Title: Chlorocebus sabaeus MBD2 – Methyl-CpG binding domain protein 2

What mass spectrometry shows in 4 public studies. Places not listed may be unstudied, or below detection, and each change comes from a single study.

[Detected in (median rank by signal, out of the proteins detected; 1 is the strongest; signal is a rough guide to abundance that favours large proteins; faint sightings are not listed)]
• COS-7 cells [no. 2100 of 7900 (1 study)]
• Vero E6 cells [no. 2100 of 5100 (2 studies, 2100 to 2200)]
• Vero E6 cells (Chlorocebus sabaeus with Severe acute respiratory syndrome coronavirus 2) [no. 2300 of 4400 (3 studies, 1600 to 2700)]